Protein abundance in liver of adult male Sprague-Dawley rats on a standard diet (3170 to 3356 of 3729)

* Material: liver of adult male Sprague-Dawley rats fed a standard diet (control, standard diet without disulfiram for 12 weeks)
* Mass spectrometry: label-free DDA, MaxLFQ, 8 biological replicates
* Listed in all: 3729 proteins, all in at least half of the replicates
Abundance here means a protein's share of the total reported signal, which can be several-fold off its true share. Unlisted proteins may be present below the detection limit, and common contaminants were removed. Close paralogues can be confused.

Rank	Gene	Description	Abundance (ppm)	Found in
3170	Mre11	Double-strand break repair protein MRE11	4.6	8/8
3171	Phka2		4.6	7/8
3172	Lcat	Phosphatidylcholine-sterol acyltransferase	4.6	8/8
3173	Wdr77	Methylosome protein WDR77	4.6	8/8
3174	Tbc1d24	TBC1 domain family member 24	4.5	8/8
3175	Vps26c	Vacuolar protein sorting-associated protein 26C	4.5	8/8
3176	Cybc1	Cytochrome b-245 chaperone 1	4.5	7/8
3177	Fmr1	Fragile X messenger ribonucleoprotein 1	4.5	8/8
3178	Tnpo3	Transportin 3	4.5	7/8
3179	Apoc4	Apolipoprotein C-IV	4.5	6/8
3180	Mrpl3	Large ribosomal subunit protein uL3m	4.5	8/8
3181	Nif3l1	NIF3-like protein 1	4.5	7/8
3182	Pde2a	cGMP-dependent 3',5'-cyclic phosphodiesterase	4.5	8/8
3183	Pawr	PRKC apoptosis WT1 regulator protein	4.5	7/8
3184	Hexim1	Protein HEXIM1	4.5	7/8
3185	Cdk18	Cyclin-dependent kinase 18	4.5	7/8
3186	Abhd5	1-acylglycerol-3-phosphate O-acyltransferase ABHD5	4.5	7/8
3187	Wnk1	Serine/threonine-protein kinase WNK1	4.5	8/8
3188	Rcc2	Protein RCC2	4.5	8/8
3189	Copz2	Coatomer subunit zeta	4.5	8/8
3190	Eif2b3	Translation initiation factor eIF2B subunit gamma	4.4	7/8
3191	Cd82	CD82 antigen	4.4	7/8
3192	C10h5orf15	Similar to human chromosome 5 open reading frame 15	4.4	6/8
3193	Mpo	Myeloperoxidase	4.4	7/8
3194	Sgk2	Serine/threonine-protein kinase Sgk2	4.4	8/8
3195	Magix	PDZ domain-containing protein MAGIX	4.4	7/8
3196	Atg4b	Cysteine protease ATG4B	4.4	8/8
3197	Pnpla7	Patatin-like phospholipase domain-containing protein 7	4.4	8/8
3198	Supt6h	Transcription elongation factor SPT6	4.4	8/8
3199	Btd	Biotinidase	4.4	7/8
3200	Cdc37l1	Hsp90 co-chaperone Cdc37-like 1	4.4	7/8
3201	Gltpd2		4.4	8/8
3202	Arfgap3	ADP-ribosylation factor GTPase-activating protein 3	4.4	8/8
3203	Mrrf	Ribosome-recycling factor, mitochondrial	4.4	8/8
3204	Tinagl1	Tubulointerstitial nephritis antigen-like	4.4	8/8
3205	Diablo	Diablo IAP-binding mitochondrial protein	4.4	8/8
3206	Ttgn1	Trans-Golgi network integral membrane protein TGN38	4.4	8/8
3207	Map2k3	mitogen-activated protein kinase kinase	4.3	6/8
3208	Tom1l1	TOM1-like protein 1	4.3	8/8
3209	Galns	N-acetylgalactosamine-6-sulfatase	4.3	8/8
3210	Me3	Malic enzyme	4.3	6/8
3211	Mrpl43	Large ribosomal subunit protein mL43	4.3	8/8
3212	Bltp3b	Bridge-like lipid transfer protein family member 3B	4.3	8/8
3213	Pde3b	cGMP-inhibited 3',5'-cyclic phosphodiesterase 3B	4.3	7/8
3214	Trmt112	Multifunctional methyltransferase subunit TRM112-like protein	4.3	7/8
3215	Parp12	Protein mono-ADP-ribosyltransferase PARP12	4.3	8/8
3216	Paox		4.3	8/8
3217	Arhgap17	Rho GTPase-activating protein 17	4.3	7/8
3218	Tapbpl		4.3	7/8
3219	Plcb3	1-phosphatidylinositol 4,5-bisphosphate phosphodiesterase beta-3	4.3	8/8
3220	Focad	Focadhesin	4.3	8/8
3221	Gabarapl1	Gamma-aminobutyric acid receptor-associated protein-like 1	4.3	4/8
3222	Rhot2	Mitochondrial Rho GTPase 2	4.2	7/8
3223	Otud6b	ubiquitinyl hydrolase 1	4.2	8/8
3224	Polr2c	DNA-directed RNA polymerase II subunit RPB3	4.2	8/8
3225	Slc23a1	Solute carrier family 23 member 1	4.2	8/8
3226	Slc6a13	Sodium- and chloride-dependent GABA transporter 2	4.2	7/8
3227	Tubg1	Tubulin gamma-1 chain	4.2	8/8
3228	Gfm2	Ribosome-releasing factor 2, mitochondrial	4.2	8/8
3229	Spns1	Protein spinster homolog 1	4.2	5/8
3230	Tor1b		4.2	8/8
3231	Commd7	COMM domain containing 7	4.2	8/8
3232	Engase	mannosyl-glycoprotein endo-beta-N-acetylglucosaminidase	4.2	8/8
3233	Mcpt8l2		4.2	6/8
3234	Babam1	BRISC and BRCA1-A complex member 1	4.2	5/8
3235	Ptk2	Focal adhesion kinase 1	4.2	8/8
3236	Lrrc57	Leucine-rich repeat-containing protein 57	4.2	8/8
3237	Mrpl44		4.1	7/8
3238	Mapre3	Microtubule-associated protein RP/EB family member 3	4.1	8/8
3239	Nup43	LOC683983 protein	4.1	7/8
3240	Mt2	Metallothionein-2	4.1	8/8
3241	Fgd4	FYVE, RhoGEF and PH domain-containing protein 4	4.1	8/8
3242	Mrps25	Small ribosomal subunit protein mS25	4.1	7/8
3243	Nanp	N-acylneuraminate-9-phosphatase	4.1	8/8
3244	Bacc1	BPTF-associated chromatin complex component 1	4.1	5/8
3245	Adprh	ADP-ribosylhydrolase ARH1	4.1	8/8
3246	Fabp3	Fatty acid-binding protein, heart	4.1	8/8
3247	Epm2aip1	EPM2A interacting protein 1	4.1	8/8
3248	Aasdhppt	L-aminoadipate-semialdehyde dehydrogenase-phosphopantetheinyl transferase	4.1	8/8
3249	Srp19	Signal recognition particle 19 kDa protein	4.1	7/8
3250	Pip4k2b/Pip4k2a	Phosphatidylinositol 5-phosphate 4-kinase type-2 beta	4	8/8
3251	Baiap2l1	BAR/IMD domain-containing adapter protein 2-like 1	4	8/8
3252	Ncbp2	Nuclear cap-binding protein subunit 2	4	8/8
3253	Bag1	BAG family molecular chaperone regulator 1	4	8/8
3254	Mrpl27	Mitochondrial ribosomal protein L27	4	7/8
3255	Mrpl46	Large ribosomal subunit protein mL46	4	8/8
3256	Scrib	Protein scribble homolog	4	8/8
3257	Dtd1	D-tyrosyl-tRNA(Tyr) deacylase	4	8/8
3258	Dmd	Dystrophin	4	7/8
3259	Rbm26	RNA binding motif protein 26	3.9	7/8
3260	Mrpl41	Large ribosomal subunit protein mL41	3.9	7/8
3261	Rab38	Ras-related protein Rab	3.9	8/8
3262	Exosc10	Exosome complex component 10	3.9	7/8
3263	Cwc15	Spliceosome-associated protein CWC15 homolog	3.9	8/8
3264	Sigirr	Single Ig IL-1-related receptor	3.9	7/8
3265	Arl8a	ADP-ribosylation factor like GTPase 8A	3.9	6/8
3266	Nhlrc3	NHL repeat containing 3	3.9	8/8
3267	Ttc19	Tetratricopeptide repeat protein 19, mitochondrial	3.9	7/8
3268	A0A0G2JUM9		3.9	6/8
3269	Nop2	Nucleolar protein 1	3.8	8/8
3270	Itch	E3 ubiquitin-protein ligase	3.8	8/8
3271	Exosc4	Exosome complex component RRP41	3.8	8/8
3272	Slc25a23	Mitochondrial adenyl nucleotide antiporter SLC25A23	3.8	8/8
3273	Cert1	Ceramide transfer protein	3.8	8/8
3274	Triap1	TP53 regulated inhibitor of apoptosis 1	3.8	8/8
3275	Hook3		3.8	8/8
3276	Fbxo7	F-box only protein 7	3.8	6/8
3277	Arhgef10l	Rho guanine nucleotide exchange factor 10 like	3.8	8/8
3278	Tmem70	Transmembrane protein 70	3.8	7/8
3279	Nfix	Nuclear factor 1	3.8	8/8
3280	Use1	Vesicle transport protein USE1	3.8	8/8
3281	Foxred1	FAD-dependent oxidoreductase domain-containing protein 1	3.8	7/8
3282	Plod3	Multifunctional procollagen lysine hydroxylase and glycosyltransferase LH3	3.8	8/8
3283	Enoph1	Enolase-phosphatase E1	3.8	8/8
3284	Commd6	COMM domain-containing protein 6	3.8	7/8
3285	Rrm2b	ribonucleoside-diphosphate reductase	3.8	7/8
3286	Cpsf7	Cleavage and polyadenylation specificity factor subunit 7	3.8	8/8
3287	Hax1	HCLS1-associated protein X-1	3.8	7/8
3288	RT1-CE5	MHC class Ib antigen	3.8	7/8
3289	Parvb	Parvin, beta	3.8	7/8
3290	Oas1k	2'-5' oligoadenylate synthase	3.7	7/8
3291	Pdp2	[Pyruvate dehydrogenase [acetyl-transferring]]-phosphatase 2, mitochondrial	3.7	5/8
3292	Dnase2	Deoxyribonuclease-2-alpha	3.7	6/8
3293	Ogn	Mimecan	3.7	7/8
3294	Albfm1	Albumin superfamily member 1	3.7	8/8
3295	Ube2g1	Ubiquitin-conjugating enzyme E2 G1	3.7	8/8
3296	A0A0G2JYC4		3.7	8/8
3297	Ctps2	CTP synthase 2	3.7	8/8
3298	Lsm6	U6 snRNA-associated Sm-like protein LSm6	3.7	4/8
3299	Mrpl58	Mitochondrial ribosomal protein L58	3.7	6/8
3300	Elmod2	ELMO domain containing 2	3.7	8/8
3301	Mob2	MOB kinase activator 2	3.7	8/8
3302	Acp5	Tartrate-resistant acid phosphatase type 5	3.7	7/8
3303	Mrpl24	Large ribosomal subunit protein uL24m	3.7	8/8
3304	Ltn1	E3 ubiquitin-protein ligase listerin	3.7	7/8
3305	Masp2	Mannan-binding lectin serine protease 2	3.7	8/8
3306	Mrpl28	Large ribosomal subunit protein bL28m	3.6	8/8
3307	Mpdz	Multiple PDZ domain protein	3.6	8/8
3308	Mob1a	MOB kinase activator 1A	3.6	8/8
3309	Zranb2	Zinc finger Ran-binding domain-containing protein 2	3.6	8/8
3310	Trappc11	Trafficking protein particle complex subunit 11	3.6	8/8
3311	Setd3	Actin-histidine N-methyltransferase	3.6	8/8
3312	Tmem109	Voltage-gated monoatomic cation channel TMEM109	3.6	4/8
3313	A0A0G2JUM8		3.6	8/8
3314	Ccdc25	Coiled-coil domain-containing protein 25	3.6	8/8
3315	Ppp4r2	Protein phosphatase 4, regulatory subunit 2	3.6	8/8
3316	Trmt1	tRNA (guanine(26)-N(2))-dimethyltransferase	3.6	7/8
3317	Cfhr2	Complement factor H-related 2	3.6	8/8
3318	Nup37	Nucleoporin Nup37	3.6	6/8
3319	Thoc2	THO complex subunit 2	3.6	8/8
3320	Arhgap12	Rho GTPase-activating protein 12	3.6	8/8
3321	Tprkb	EKC/KEOPS complex subunit Tprkb	3.5	8/8
3322	Arhgap35	Rho GTPase-activating protein 35	3.5	7/8
3323	Nop16	Nucleolar protein 16	3.5	6/8
3324	Evi5	Ecotropic viral integration site 5	3.5	8/8
3325	Nup107	Nuclear pore complex protein Nup107	3.5	8/8
3326	Hspb1	Heat shock protein beta-1	3.5	6/8
3327	Cog5	Conserved oligomeric Golgi complex subunit 5	3.5	7/8
3328	Tmem43	Transmembrane protein 43	3.5	8/8
3329	Poldip3	DNA polymerase delta interacting protein 3	3.5	7/8
3330	Chmp2a		3.5	7/8
3331	Cog4	Conserved oligomeric Golgi complex subunit 4	3.5	7/8
3332	Gbp2	Guanylate-binding protein 2	3.5	7/8
3333	Dohh	Deoxyhypusine hydroxylase	3.5	6/8
3334	Lyrm9	LYR motif-containing protein 9	3.5	8/8
3335	Alg2	Alpha-1,3/1,6-mannosyltransferase ALG2	3.5	8/8
3336	Wdfy1	WD repeat and FYVE domain-containing protein 1	3.5	8/8
3337	Ubl7	Ubiquitin-like protein 7	3.5	8/8
3338	Smpd4	Sphingomyelin phosphodiesterase 4	3.4	5/8
3339	Jagn1	Protein jagunal homolog 1	3.4	6/8
3340	Dhrs13		3.4	6/8
3341	Nat8f4	N-acetyltransferase 8 (GCN5-related) family member 4	3.4	5/8
3342	Ppih	Peptidyl-prolyl cis-trans isomerase	3.4	7/8
3343	Cpsf2	Cleavage and polyadenylation specificity factor subunit 2	3.4	7/8
3344	Znf22	Zinc finger protein 22	3.4	7/8
3345	Slc25a25	Mitochondrial adenyl nucleotide antiporter SLC25A25	3.4	4/8
3346	Spp2	Secreted phosphoprotein 24	3.4	8/8
3347	Stat6	Signal transducer and activator of transcription	3.4	8/8
3348	Sbno1	Protein strawberry notch homolog 1	3.4	5/8
3349	Aqp1	Aquaporin-1	3.4	6/8
3350	Septin4	Septin-4	3.4	5/8
3351	Lamtor4	Ragulator complex protein LAMTOR4	3.4	5/8
3352	Gde1	Glycerophosphodiester phosphodiesterase 1	3.4	7/8
3353	Q6AY64	UPF0669 protein C6orf120 homolog	3.4	5/8
3354	Uqcc3	Ubiquinol-cytochrome-c reductase complex assembly factor 3	3.3	6/8
3355	Stag2	Cohesin subunit SA	3.3	8/8
3356	Fcer1g	High affinity immunoglobulin epsilon receptor subunit gamma	3.3	8/8